== Proteins in abundant-protein-depleted serum from healthy human adults ==

Serum was collected from healthy adults as the control group of a study searching for blood markers of cholangiocarcinoma, a cancer of the bile ducts. The most abundant serum proteins were removed by immunodepletion before digestion and label-free LC-MS/MS, which lets less plentiful proteins be detected.

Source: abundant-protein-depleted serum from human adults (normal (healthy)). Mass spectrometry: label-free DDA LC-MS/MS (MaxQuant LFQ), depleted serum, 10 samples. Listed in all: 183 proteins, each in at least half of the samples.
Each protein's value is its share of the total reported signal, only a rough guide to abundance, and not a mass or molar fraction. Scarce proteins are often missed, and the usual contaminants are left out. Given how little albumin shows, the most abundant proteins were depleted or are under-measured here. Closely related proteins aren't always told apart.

C3: 140000 ppm; APOB: 120000 ppm; APOA1: 64000 ppm; C4A: 50000 ppm; CP: 37000 ppm; HPX: 35000 ppm; GC: 30000 ppm; ITIH2: 21000 ppm; SERPINA1: 21000 ppm; HP: 20000 ppm; ALB: 20000 ppm; CFB: 18000 ppm; TTR: 18000 ppm; SERPINA3: 17000 ppm; APOA4: 17000 ppm; A1BG: 16000 ppm; ITIH4: 16000 ppm; SERPING1: 15000 ppm; ITIH1: 13000 ppm; AHSG: 13000 ppm.
KNG1: 13000 ppm; PLG: 13000 ppm; SERPINC1: 12000 ppm; GSN: 11000 ppm; C5: 11000 ppm; APOH: 11000 ppm; A2M: 9900 ppm; AZGP1: 9600 ppm; C4BPA: 8600 ppm; SERPIND1: 7200 ppm; VTN: 6700 ppm; AGT: 6200 ppm; AFM: 6100 ppm; CFH: 5800 ppm; HRG: 5800 ppm; ORM1: 5600 ppm; F2: 5500 ppm; APOE: 5200 ppm; AMBP: 5000 ppm; TF: 4800 ppm.
RBP4: 4400 ppm; SERPINF2: 4000 ppm; CLU: 3900 ppm; C7: 3800 ppm; IGHG1: 3800 ppm; C9: 3700 ppm; CFI: 3600 ppm; APCS: 3600 ppm; C6: 3200 ppm; LRG1: 3200 ppm; C1S: 3200 ppm; SERPINF1: 3200 ppm; C1R: 3000 ppm; LUM: 2700 ppm; KLKB1: 2700 ppm; SERPINA6: 2600 ppm; APOD: 2300 ppm; C8A: 2200 ppm; IGHM: 2200 ppm; C2: 2100 ppm.
C4B: 2100 ppm; PGLYRP2: 2000 ppm; APOC3: 2000 ppm; HBA1: 1900 ppm; APOC1: 1900 ppm; C8B: 1900 ppm; SERPINA4: 1800 ppm; PON1: 1800 ppm; PPBP: 1800 ppm; CPN2: 1800 ppm; ITIH3: 1600 ppm; IGKC: 1500 ppm; ATRN: 1500 ppm; SERPINA7: 1400 ppm; C8G: 1300 ppm; IGFALS: 1300 ppm; SAA4: 1300 ppm; C1QC: 1200 ppm; PROS1: 1200 ppm; CLEC3B: 1200 ppm.
IGLC3/IGLC2/IGLC6: 1200 ppm; C1QB: 1200 ppm; IGHA1: 1100 ppm; HABP2: 1000 ppm; APOA2: 1000 ppm; FCN3: 990 ppm; CPN1: 920 ppm; APOM: 910 ppm; ORM2: 870 ppm; LGALS3BP: 830 ppm; F10: 700 ppm; C1QA: 690 ppm, seen in 8 of 10; IGHG4: 650 ppm, seen in 9 of 10; GPX3: 570 ppm; CA1: 490 ppm; SERPINA5: 490 ppm; BTD: 490 ppm; B2M: 440 ppm, seen in 9 of 10; CNDP1: 440 ppm; BCHE: 420 ppm.
CPB2: 410 ppm; C4BPB: 410 ppm; APOL1: 390 ppm; HGFAC: 380 ppm; IGHG2: 360 ppm, seen in 9 of 10; GPLD1: 340 ppm; FGA: 330 ppm; MST1: 310 ppm; F5: 300 ppm; F9: 270 ppm; IGHG3: 270 ppm; SHBG: 260 ppm, seen in 9 of 10; THBS1: 240 ppm; VASN: 220 ppm; SELENOP: 220 ppm; ACTB/ACTG1: 210 ppm; CFD: 210 ppm; CFP: 210 ppm; IGFBP3: 190 ppm; MASP1: 190 ppm.
ECM1: 180 ppm; C1RL: 180 ppm, seen in 9 of 10; CFHR1: 170 ppm, seen in 8 of 10; HPR: 140 ppm, seen in 8 of 10; SERPINA10: 140 ppm; FETUB: 140 ppm; APOF: 140 ppm, seen in 9 of 10; ADIPOQ: 140 ppm, seen in 9 of 10; COMP: 120 ppm; VWF: 120 ppm, seen in 9 of 10; CD14: 120 ppm; LCAT: 120 ppm; CRTAC1: 110 ppm; QSOX1: 110 ppm, seen in 9 of 10; PZP: 110 ppm, seen in 8 of 10; SELL: 100 ppm, seen in 9 of 10; PRG4: 100 ppm, seen in 7 of 10; MBL2: 99 ppm, seen in 7 of 10; F12: 99 ppm; LYVE1: 93 ppm, seen in 9 of 10.
TGFBI: 93 ppm, seen in 9 of 10; JCHAIN: 90 ppm, seen in 8 of 10; PRDX2: 87 ppm; PI16: 86 ppm, seen in 9 of 10; GP1BA: 86 ppm; SPARC: 86 ppm, seen in 9 of 10; CD5L: 84 ppm, seen in 9 of 10; F11: 83 ppm; IGF2: 81 ppm, seen in 6 of 10; PCYOX1: 80 ppm, seen in 8 of 10; APOC4: 79 ppm, seen in 8 of 10; LYZ: 76 ppm; DBH: 74 ppm, seen in 8 of 10; APOC2: 68 ppm, seen in 7 of 10; PROC: 64 ppm, seen in 8 of 10; SPP2: 63 ppm, seen in 7 of 10; CD44: 58 ppm, seen in 9 of 10; EFEMP1: 55 ppm, seen in 8 of 10; S100A9: 53 ppm, seen in 7 of 10; CST3: 53 ppm, seen in 9 of 10.
PF4/PF4V1: 52 ppm, seen in 8 of 10; LCP1: 52 ppm, seen in 9 of 10; CDH5: 49 ppm, seen in 7 of 10; CRP: 49 ppm, seen in 7 of 10; IGLL5/IGLC1: 48 ppm, seen in 7 of 10; TNXB: 47 ppm, seen in 8 of 10; GGH: 44 ppm, seen in 7 of 10; ANPEP: 44 ppm; DPP4: 41 ppm, seen in 8 of 10; IGHV3-74/IGHV3-53/IGHV3-66/…: 37 ppm, seen in 6 of 10; CRISP3: 37 ppm, seen in 6 of 10; MCAM: 33 ppm, seen in 7 of 10; LDHB: 31 ppm, seen in 7 of 10; CFHR2: 30 ppm, seen in 5 of 10; MASP2: 28 ppm, seen in 5 of 10; CAT: 27 ppm, seen in 8 of 10; FN1: 24 ppm, seen in 9 of 10; APMAP: 23 ppm, seen in 6 of 10; PROZ: 22 ppm, seen in 5 of 10; PLTP: 20 ppm, seen in 5 of 10.
IGKV3-20: 19 ppm, seen in 5 of 10; CHL1: 15 ppm, seen in 5 of 10; ALDOB: 11 ppm, seen in 5 of 10.

Complement components, apolipoproteins and protease inhibitors such as the inter-alpha-trypsin inhibitor heavy chains and serpins lead the list, most of them made and secreted by the liver. Albumin and transferrin remain detectable but rank lower than they would in whole serum, which reflects the depletion step. Low-level tissue-derived proteins such as SPARC, EFEMP1 and CHL1 sit near the bottom. Values are shares of the total protein signal, not absolute amounts.